Title: Cds2 (Phosphatidate cytidylyltransferase 2), Rattus norvegicus [Q91XU8]

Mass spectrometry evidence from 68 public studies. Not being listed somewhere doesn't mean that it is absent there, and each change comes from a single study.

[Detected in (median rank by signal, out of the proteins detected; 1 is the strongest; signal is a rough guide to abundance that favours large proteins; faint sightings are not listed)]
- cerebral cortex	rank 500 of 3900 (1 study)
- cochlea	rank 650 of 2000 (1 study)
- spinal dorsal horn	rank 610 of 1700 (1 study)
- medial amygdala	rank 1000 of 4500 (1 study)
- lung	rank 1300 of 6400 (2 studies, 980 to 1600)
- cultured neuronal cells	rank 1300 of 6300 (1 study)
- nucleus accumbens	rank 1300 of 5900 (2 studies, 420 to 2200)
- neocortex	rank 970 of 3300 (1 study)
- hippocampus	rank 1300 of 4200 (10 studies, middle half 890 to 1700)
- left atrium	rank 1500 of 5600 (1 study)
- right atrium	rank 1600 of 5700 (1 study)
- trigeminal ganglion	rank 1500 of 4800 (1 study)
- heart left ventricle	rank 1300 of 3300 (4 studies, 660 to 2400)
- spinal cord	rank 1600 of 5500 (4 studies, 550 to 3800)
- INS-1E cells	rank 2300 of 10000 (1 study)
- heart ventricle	rank 1100 of 2100 (1 study)
- left ventricle	rank 1900 of 5400 (1 study)
- right ventricle	rank 1900 of 5300 (1 study)
- INS-1 832/13 cells	rank 1500 of 3200 (1 study)
- lateral septum	rank 1700 of 3800 (1 study)
- cortical neurons	rank 2000 of 4700 (1 study)
- frontal cortex	rank 2200 of 5800 (2 studies, 1200 to 3100)
- brain	rank 1700 of 3200 (7 studies, 1000 to 1800)
- liver	rank 1900 of 4100 (3 studies, 1600 to 4000)
- Sertoli cells	rank 2100 of 4400 (1 study)
- neurointermediate lobe of pituitary	rank 2800 of 7400 (2 studies, 1300 to 4300)
- PC12 cells	rank 2000 of 3600 (1 study)
- heart	rank 2200 of 4400 (7 studies, 510 to 2500)
- testis	rank 1800 of 2800 (1 study)
- medial prefrontal cortex	rank 2500 of 4500 (1 study)
- INS-1 cells	rank 2600 of 4600 (1 study)
- kidney tubules	rank 3200 of 5900 (1 study)
- cardiomyocytes	rank 2700 of 4200 (2 studies, 1900 to 3600)
- NR8383 cells	rank 3300 of 6000 (1 study)
- cerebellum molecular layer	rank 3100 of 5100 (1 study)
- atrial cardiomyocytes	rank 2900 of 4400 (1 study)
- glomerulus	rank 3600 of 6200 (1 study)
- kidney	rank 4000 of 7600 (2 studies, 3500 to 4500)
- heart primordium	rank 4900 of 7200 (1 study)

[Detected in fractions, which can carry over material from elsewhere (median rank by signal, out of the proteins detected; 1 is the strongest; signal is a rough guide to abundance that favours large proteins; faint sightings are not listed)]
- brain, synaptic vesicles	rank 450 of 3200 (1 study)
- INS-1E cells, membranes	rank 1000 of 9300 (1 study)
- liver, microsomes	rank 1500 of 5400 (1 study)

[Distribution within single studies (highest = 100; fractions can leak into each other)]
- brain 100, lung 33, heart 20, testis 11, down to liver 5
- fractions of INS-1E cells: membranes 100, whole 36, nucleus 19

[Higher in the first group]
- 7-day myotubes vs undifferentiated myoblasts [membrane-enriched fraction of rat L6 myoblast cell line differentiated into myotubes]: 1.7× (n=3)
- iE-DAP with CDX vs iE-DAP alone [rat alveolar macrophage NR8383 cells]: 1.5× (n=4)

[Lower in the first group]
- Tbx18 transduction vs GFP transduction [neonatal rat ventricular myocytes in culture]: 1.4× (n=5)

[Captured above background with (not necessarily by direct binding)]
- UV crosslinking vs no UV, after pacSph labelling [streptavidin pull-downs of pacSph-labelled sphingolipid-protein complexes from Sgpl1-knockout rat Ins1E cells]: 3× (n=4, technical repeats)

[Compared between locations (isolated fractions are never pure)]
- membrane fraction vs total lysate [Rattus norvegicus INS-1E cells]: 2.3× higher (n=3)
- nucleus vs total lysate [Rattus norvegicus INS-1E cells]: 2× lower (n=3)
- liver vs brain [Rattus norvegicus]: 19× lower (n=8, technical repeats)

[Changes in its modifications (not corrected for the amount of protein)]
- S32 phosphorylation (Q91XU8): hyperosmotic stress vs untreated [differentiated rat L6 myotubes]: 2.2× higher (n=3)
- T30 phosphorylation (Q91XU8): hyperosmotic stress vs untreated [differentiated rat L6 myotubes]: 1.8× higher (n=3)